## Selenom Selenoprotein M in Rattus norvegicus [A0A0G2JZZ4]

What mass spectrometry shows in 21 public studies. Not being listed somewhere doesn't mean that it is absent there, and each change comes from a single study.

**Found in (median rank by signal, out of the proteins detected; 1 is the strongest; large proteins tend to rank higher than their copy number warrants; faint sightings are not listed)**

cerebellum molecular layer; #980 of 5100 (1 study)
cerebrospinal fluid; #550 of 990 (1 study)
cerebellar white matter; #1600 of 4900 (1 study)
glomerulus; #2200 of 6200 (1 study)
brain; #1700 of 3300 (3 studies, 1400 to 2300)
bone marrow mesenchymal stromal cells; #2700 of 7300 (1 study)
INS-1E cells; #3300 of 10000 (1 study)
heart; #2400 of 5300 (2 studies, 2000 to 2700)
hippocampus; #3100 of 8000 (3 studies, 1900 to 4300)
frontal cortex; #2800 of 5800 (2 studies, 2300 to 3200)
spinal cord; #3200 of 6700 (2 studies, 3100 to 3300)
kidney tubules; #3700 of 5900 (1 study)
neurointermediate lobe of pituitary; #4800 of 7400 (2 studies, 4300 to 5300)

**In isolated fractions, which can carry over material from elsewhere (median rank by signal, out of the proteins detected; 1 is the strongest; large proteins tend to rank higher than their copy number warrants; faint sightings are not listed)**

INS-1E cells, membranes; #2200 of 9300 (1 study)

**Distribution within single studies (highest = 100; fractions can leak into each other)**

fractions of INS-1E cells: membranes 100, whole 81, nucleus 18, cytoplasm 7

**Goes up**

hearts of young Sprague-Dawley rats, males and females pooled; doxorubicin vs saline: 1.6x (n=6)

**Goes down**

angiotumoroids of primary rat breast tumor cells co-cultured with adipose-derived microvascular fragments in low-attachment culture vs spheroids of rat adipose-derived microvascular fragments grown in low-attachment culture; angiotumoroid (tumor cells plus microvascular fragments) vs microvascular fragment spheroid: 1.8x (n=4)

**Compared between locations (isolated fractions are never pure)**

Rattus norvegicus; brain vs liver: quantified only in brain (n=3)
Rattus norvegicus INS-1E cells; cytoplasm vs total lysate: 11x lower (n=3)
Rattus norvegicus INS-1E cells; nucleus vs total lysate: 3.8x lower (n=3)